## Proteins in extracellular vesicle-enriched plasma of hydroxytyrosol-treated mice [1-177 of 1779]

Mice were given hydroxytyrosol, an olive-derived polyphenol studied for its antioxidant and cardiovascular effects. Their blood plasma was enriched for extracellular vesicles by binding to strong anion-exchange magnetic beads, then digested and analysed by label-free data-independent mass spectrometry. Anion-exchange capture also retains many soluble plasma proteins and lipoproteins, so the material is a vesicle-enriched plasma fraction and not purified vesicles.

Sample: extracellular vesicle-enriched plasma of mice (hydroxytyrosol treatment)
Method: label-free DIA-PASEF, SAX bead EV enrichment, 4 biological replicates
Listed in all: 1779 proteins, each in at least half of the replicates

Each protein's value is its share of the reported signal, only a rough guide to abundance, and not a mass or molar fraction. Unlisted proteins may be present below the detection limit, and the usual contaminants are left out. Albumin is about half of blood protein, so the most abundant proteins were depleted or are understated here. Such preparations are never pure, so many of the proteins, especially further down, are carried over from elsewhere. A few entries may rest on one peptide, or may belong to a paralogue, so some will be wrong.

1. Saa2 – Serum amyloid A-2 protein; 2.7%, annotated in: secreted
2. Hp – Haptoglobin; 2.2%, annotated in: secreted
3. Saa1 – Serum amyloid A-1 protein; 1.7%, annotated in: secreted
4. Fgb – Fibrinogen beta chain; 1.2%, annotated in: secreted
5. F10 – Coagulation factor X; 1.1%, annotated in: secreted
6. Fgg – Fibrinogen gamma chain; 0.98%, annotated in: secreted
7. Lum – Lumican; 0.96%, annotated in: secreted and extracellular space
8. C4bpa – C4b-binding protein; 0.92%, annotated in: secreted
9. Vtn – Vitronectin; 0.88%, annotated in: secreted and extracellular space
10. Fga – Fibrinogen alpha chain; 0.82%, annotated in: secreted
11. F2 – Prothrombin; 0.8%
12. Serpina1e – Alpha-1-antitrypsin 1-5; 0.67%, annotated in: secreted
13. Ighg1 – Ig gamma-1 chain C region secreted form; 0.65%, annotated in: secreted
14. C4b – Complement C4-B; 0.63%, annotated in: secreted and cell surface
15. Itih2 – Inter-alpha-trypsin inhibitor heavy chain H2; 0.59%, annotated in: secreted
16. Apoa1 – Apolipoprotein A-I; 0.56%, annotated in: secreted
17. C3 – Complement C3; 0.56%, annotated in: secreted and cell surface
18. Proz – Vitamin K-dependent protein Z; 0.55%, annotated in: secreted
19. Itih3 – Inter-alpha-trypsin inhibitor heavy chain H3; 0.55%, annotated in: secreted
20. Clu – Clusterin; 0.53%, annotated in: secreted and nucleus
21. Ambp – Protein AMBP; 0.52%, annotated in: secreted and endoplasmic reticulum
22. Apoa2 – Apolipoprotein A-II; 0.51%, annotated in: secreted
23. Proc – Vitamin K-dependent protein C; 0.51%, annotated in: secreted and Golgi
24. Apoc1 – Apolipoprotein C-I; 0.49%, annotated in: secreted
25. Apoe – Apolipoprotein E; 0.47%, annotated in: secreted and extracellular space
26. Cfd – Complement factor D; 0.47%, annotated in: secreted
27. Serpina10 – Protein Z-dependent protease inhibitor; 0.46%, annotated in: secreted
28. Serpina1c – Alpha-1-antitrypsin 1-3; 0.43%, annotated in: secreted
29. Apoc4 – Apolipoprotein C-IV; 0.43%, annotated in: secreted
30. Habp2 – Factor VII-activating protease; 0.41%, annotated in: secreted
31. Apoc3 – Apolipoprotein C-III; 0.4%, annotated in: secreted
32. F7 – Coagulation factor VII; 0.4%, annotated in: secreted
33. Serpina1b – Alpha-1-antitrypsin 1-2; 0.39%, annotated in: secreted
34. Ahsg – Alpha-2-HS-glycoprotein; 0.39%, annotated in: secreted
35. Gp1ba – Platelet glycoprotein Ib alpha chain; 0.37%, annotated in: membrane
36. P06330 – Ig heavy chain V region AC38 205.12; 0.37%
37. Itih1 – Inter-alpha-trypsin inhibitor heavy chain H1; 0.36%, annotated in: secreted
38. Alb – Albumin; 0.34%, annotated in: secreted
39. Serpina3k – Serine protease inhibitor A3K; 0.32%, annotated in: secreted
40. F9 – Coagulation factor IX; 0.32%, annotated in: secreted
41. Fn1 – Fibronectin; 0.3%, annotated in: secreted and extracellular space
42. Itih4 – Inter alpha-trypsin inhibitor, heavy chain 4; 0.3%, annotated in: secreted
43. P01631 – Ig kappa chain V-II region 26-10; 0.3%
44. Cp – Ceruloplasmin; 0.3%, annotated in: secreted
45. Hpx – Hemopexin; 0.29%, annotated in: secreted
46. Ighm – Immunoglobulin heavy constant mu; 0.29%, annotated in: secreted and cell membrane
47. Cpn2 – Carboxypeptidase N subunit 2; 0.28%, annotated in: secreted
48. P01660 – Ig kappa chain V-III region PC 3741/TEPC 111; 0.27%
49. Igkc – Immunoglobulin kappa constant; 0.27%
50. Actg1 – Actin, cytoplasmic 2; 0.27%, annotated in: cytoplasm and cytoskeleton
51. Kng1 – Kininogen-1; 0.27%, annotated in: secreted and extracellular space
52. P01680 – Ig kappa chain V-IV region S107B; 0.26%
53. Psmb4 – Proteasome subunit beta type-4; 0.26%, annotated in: cytoplasm and nucleus
54. Mug1 – Murinoglobulin-1; 0.26%, annotated in: secreted
55. Pros1 – Vitamin K-dependent protein S; 0.26%, annotated in: secreted
56. Serpinf2 – Alpha-2-antiplasmin; 0.25%, annotated in: secreted
57. Hbb-b1 – Hemoglobin subunit beta-1; 0.25%
58. Hba – Hemoglobin subunit alpha; 0.24%
59. Dkk3 – Dickkopf-related protein 3; 0.24%, annotated in: secreted
60. Plg – Plasminogen; 0.24%, annotated in: secreted
61. F5 – Coagulation factor V; 0.24%, annotated in: secreted
62. Psma7 – Proteasome subunit alpha type-7; 0.24%, annotated in: cytoplasm and nucleus
63. Serpina3n – Serine protease inhibitor A3N; 0.24%, annotated in: secreted
64. Psmb8 – Proteasome subunit beta type-8; 0.23%, annotated in: cytoplasm and nucleus
65. Polr3b – DNA-directed RNA polymerase III subunit RPC2; 0.23%, annotated in: nucleus and cytoplasm
66. Psma3 – Proteasome subunit alpha type-3; 0.23%, annotated in: cytoplasm and nucleus
67. Saa4 – Serum amyloid A-4 protein; 0.23%, annotated in: secreted
68. Psma4 – Proteasome subunit alpha type-4; 0.22%, annotated in: cytoplasm and nucleus
69. Serping1 – Plasma protease C1 inhibitor; 0.22%, annotated in: secreted
70. Apcs – Serum amyloid P-component; 0.22%, annotated in: secreted
71. H2-Q10 – H-2 class I histocompatibility antigen, Q10 alpha chain; 0.22%, annotated in: membrane
72. P01665 – Ig kappa chain V-III region PC 7043; 0.22%
73. Rab15 – Ras-related protein Rab-15; 0.21%, annotated in: cell membrane
74. Kap – Kidney androgen-regulated protein; 0.21%, annotated in: secreted
75. Psma5 – Proteasome subunit alpha type-5; 0.21%, annotated in: cytoplasm and nucleus
76. Cd44 – CD44 antigen; 0.21%, annotated in: cell membrane and cell projection
77. Lbp – Lipopolysaccharide-binding protein; 0.21%, annotated in: secreted and cytoplasmic granule membrane
78. H2-Q8 – H-2 class I histocompatibility antigen, Q8 alpha chain; 0.2%, annotated in: membrane
79. Apod – Apolipoprotein D; 0.2%, annotated in: secreted
80. Cpn1 – Carboxypeptidase N catalytic chain; 0.19%, annotated in: secreted and extracellular space
81. Psma2 – Proteasome subunit alpha type-2; 0.19%, annotated in: cytoplasm and nucleus
82. Psmb10 – Proteasome subunit beta type-10; 0.19%, annotated in: cytoplasm and nucleus
83. Serpind1 – Heparin cofactor 2; 0.19%
84. Psma6 – Proteasome subunit alpha type-6; 0.19%, annotated in: cytoplasm and nucleus
85. Clec11a – C-type lectin domain family 11 member A; 0.19%, annotated in: cytoplasm and secreted
86. H2ac20/Hist2h2aa1 – Histone H2A type 2-C; 0.18%, annotated in: nucleus and chromosome
87. Dpt – Dermatopontin; 0.18%, annotated in: secreted and extracellular space
88. Psmb3 – Proteasome subunit beta type-3; 0.18%, annotated in: cytoplasm and nucleus
89. Cd14 – Monocyte differentiation antigen CD14; 0.18%, annotated in: cell membrane and secreted
90. Actb – Actin, cytoplasmic 1; 0.18%, annotated in: cytoplasm and cytoskeleton
91. P01787 – Ig heavy chain V regions TEPC 15/S107/HPCM1/HPCM2/HPCM3; 0.17%
92. Psmb9 – Proteasome subunit beta type-9; 0.17%, annotated in: cytoplasm and nucleus
93. Kdm5a – Lysine-specific demethylase 5A; 0.17%, found in 3 of 4, annotated in: nucleus and nucleolus
94. B2m – Beta-2-microglobulin; 0.17%, annotated in: secreted
95. Igkv12-41 – Immunoglobulin kappa chain variable 12-41; 0.17%
96. P18528 – Ig heavy chain V region 6.96; 0.16%
97. Tf – Serotransferrin; 0.16%, annotated in: secreted
98. Igkv7-33 – Ig kappa chain V-I region S107A; 0.16%
99. Serpina1d – Alpha-1-antitrypsin 1-4; 0.15%, annotated in: secreted
100. Dspp – Dentin sialophosphoprotein; 0.15%, annotated in: secreted and extracellular space
101. Pon1 – Serum paraoxonase/arylesterase 1; 0.15%, annotated in: secreted and extracellular space
102. Psmb1 – Proteasome subunit beta type-1; 0.15%, annotated in: cytoplasm and nucleus
103. Apoa4 – Apolipoprotein A-IV; 0.15%, annotated in: secreted
104. Psmb5 – Proteasome subunit beta type-5; 0.15%, annotated in: cytoplasm and nucleus
105. P01724 – Ig lambda-1 chain V regions MOPC 104E/RPC20/J558/S104; 0.15%
106. Psma1 – Proteasome subunit alpha type-1; 0.15%, annotated in: cytoplasm and nucleus
107. Hrg – Histidine-rich glycoprotein; 0.15%, annotated in: secreted
108. Calr – Calreticulin; 0.14%, annotated in: endoplasmic reticulum and cytoplasm
109. Ptma – Prothymosin alpha; 0.14%, annotated in: nucleus
110. Srgn – Serglycin; 0.14%, annotated in: cytoplasmic granule and cytolytic granule
111. Plxdc2 – Plexin domain-containing protein 2; 0.14%, annotated in: membrane
112. Gpx3 – Glutathione peroxidase 3; 0.14%, annotated in: secreted
113. Pzp – Pregnancy zone protein; 0.14%, annotated in: secreted
114. C1qtnf3 – Complement C1q tumor necrosis factor-related protein 3; 0.14%, annotated in: secreted
115. Masp1 – Mannan-binding lectin serine protease 1; 0.14%, annotated in: secreted
116. H2bc14/H2bc9/H2bc18/… – Histone H2B type 1-M; 0.14%, annotated in: nucleus and chromosome
117. Sparcl1 – SPARC-like protein 1; 0.14%, annotated in: secreted and extracellular space
118. Hsp90aa1 – Heat shock protein HSP 90-alpha; 0.14%, annotated in: nucleus and cytoplasm
119. Serpinc1 – Antithrombin-III; 0.13%, annotated in: secreted and extracellular space
120. Pi16 – Peptidase inhibitor 16; 0.13%, annotated in: secreted
121. Cfh – Complement factor H; 0.13%, annotated in: secreted
122. Apom – Apolipoprotein M; 0.13%, annotated in: secreted
123. Ywhaz – 14-3-3 protein zeta/delta; 0.13%, annotated in: cytoplasm and melanosome
124. Apoc2 – Apolipoprotein C-II; 0.13%, annotated in: secreted
125. Tuba1c – Tubulin alpha-1C chain; 0.13%, annotated in: cytoplasm and cytoskeleton
126. Psmb2 – Proteasome subunit beta type-2; 0.13%, annotated in: cytoplasm and nucleus
127. H3-5/H3c1/H3c2/… – Histone H3.3C; 0.13%, annotated in: nucleus and chromosome
128. P01728 – Immunoglobulin lambda variable 2; 0.13%
129. Gapdh – Glyceraldehyde-3-phosphate dehydrogenase; 0.13%, annotated in: cytoplasm and cytosol
130. Igkv6-17 – Immunoglobulin kappa chain variable 6-17; 0.13%
131. Orm2 – Alpha-1-acid glycoprotein 2; 0.13%, annotated in: secreted
132. Cd5l – CD5 antigen-like; 0.13%, annotated in: secreted and cytoplasm
133. Colec11 – Collectin-11; 0.13%, annotated in: secreted
134. Ufm1 – Ubiquitin-fold modifier 1; 0.12%, found in 3 of 4, annotated in: nucleus and cytoplasm
135. Mbl2 – Mannose-binding protein C; 0.12%, annotated in: secreted
136. H4c1 – Histone H4; 0.12%, annotated in: nucleus and chromosome
137. Spp1 – Osteopontin; 0.12%, annotated in: secreted
138. Jchain – Immunoglobulin J chain; 0.12%, annotated in: secreted
139. Tuba4a – Tubulin alpha-4A chain; 0.12%, annotated in: cytoplasm and cytoskeleton
140. Ganab – Neutral alpha-glucosidase AB; 0.12%, annotated in: endoplasmic reticulum and Golgi
141. Ywhag – 14-3-3 protein gamma; 0.12%, annotated in: cytoplasm and cytosol
142. Nid1 – Nidogen-1; 0.12%, annotated in: secreted and extracellular space
143. Sdc1 – Syndecan-1; 0.12%, annotated in: membrane and secreted
144. Sdc4 – Syndecan-4; 0.12%, annotated in: membrane and secreted
145. Lcat – Phosphatidylcholine-sterol acyltransferase; 0.12%, annotated in: secreted
146. Prkcsh – Glucosidase 2 subunit beta; 0.12%, annotated in: endoplasmic reticulum
147. Thbs4 – Thrombospondin-4; 0.12%, annotated in: endoplasmic reticulum and sarcoplasmic reticulum
148. Ighv3-6 – Ig heavy chain V region 3-6; 0.12%
149. Apof – Apolipoprotein F; 0.12%, annotated in: secreted
150. Rac2 – Ras-related C3 botulinum toxin substrate 2; 0.11%, annotated in: cytoplasm and membrane
151. Krtdap – Keratinocyte differentiation-associated protein; 0.11%, annotated in: secreted
152. Mfap4 – Microfibril-associated glycoprotein 4; 0.11%, annotated in: secreted and extracellular space
153. Saa3 – Serum amyloid A-3 protein; 0.11%, annotated in: secreted
154. Tubb4b – Tubulin beta-4B chain; 0.11%, annotated in: cytoplasm and cytoskeleton
155. Selenop – Selenoprotein P; 0.11%, annotated in: secreted
156. P01806 – Ig heavy chain V region 441; 0.11%
157. Serpina3c – Serine protease inhibitor A3C; 0.11%, annotated in: secreted
158. H2-K1 – H-2 class I histocompatibility antigen, K-K alpha chain; 0.11%, annotated in: membrane
159. C9 – Complement component C9; 0.11%, annotated in: secreted and target cell membrane
160. Gsn – Gelsolin; 0.11%, annotated in: cytoplasm and cytoskeleton
161. Hsp90b1 – Endoplasmin; 0.11%, annotated in: endoplasmic reticulum and sarcoplasmic reticulum lumen
162. Hsp90ab1 – Heat shock protein HSP 90-beta; 0.11%, annotated in: cytoplasm and melanosome
163. P01644 – Ig kappa chain V-V region HP R16.7; 0.11%
164. Ywhae – 14-3-3 protein epsilon; 0.11%, annotated in: nucleus and cytoplasm
165. Tuba8 – Tubulin alpha-8 chain; 0.11%, annotated in: cytoplasm and cytoskeleton
166. Lcn2 – Neutrophil gelatinase-associated lipocalin; 0.11%, annotated in: secreted and cytoplasmic granule lumen
167. Serpina3m – Serine protease inhibitor A3M; 0.11%, annotated in: secreted
168. Mup1 – Major urinary protein 1; 0.1%, annotated in: secreted
169. Tubb5 – Tubulin beta-5 chain; 0.1%, annotated in: cytoplasm and cytoskeleton
170. Ttr – Transthyretin; 0.1%, annotated in: secreted
171. S100a6 – Protein S100-A6; 0.1%, annotated in: nucleus and cytoplasm
172. Adgrf5 – Adhesion G protein-coupled receptor F5; 0.1%, annotated in: cell membrane
173. P01643 – Ig kappa chain V-V region MOPC 173; 0.1%
174. Pltp – Phospholipid transfer protein; 0.1%, annotated in: secreted and nucleus
175. Psmb6 – Proteasome subunit beta type-6; 0.1%, annotated in: cytoplasm and nucleus
176. Ecm1 – Extracellular matrix protein 1; 0.099%, annotated in: secreted and extracellular space
177. Qsox1 – Sulfhydryl oxidase 1; 0.097%, annotated in: Golgi and secreted

Soluble plasma proteins lead the list: serum amyloid A-1 and A-2, haptoglobin, the three fibrinogen chains, and vitamin K-dependent coagulation factors (prothrombin, factors VII, IX and X, protein C and protein Z), together with complement components and apolipoproteins. Values are each protein's share of the total protein signal, not absolute amounts. Albumin ranks well below these proteins, which is unusual for plasma and probably reflects what the beads capture.